## Mycolicibacterium smegmatis MSMEG_0224, O-methyltransferase MdmC

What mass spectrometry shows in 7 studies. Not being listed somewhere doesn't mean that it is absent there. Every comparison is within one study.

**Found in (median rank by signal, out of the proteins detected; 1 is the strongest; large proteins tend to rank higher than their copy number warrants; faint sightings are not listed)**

• cultured cells: rank 660 of 2800 (7 studies, 77 to 1400)

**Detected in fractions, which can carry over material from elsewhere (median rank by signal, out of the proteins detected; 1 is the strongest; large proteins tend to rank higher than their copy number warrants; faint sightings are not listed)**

• cultured cells, ribosomes: rank 250 of 3100 (1 study)

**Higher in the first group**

• zinc-limited vs zinc-replete medium — Mycolicibacterium smegmatis mc2155 wild-type cultures — 6.6-fold (n=3)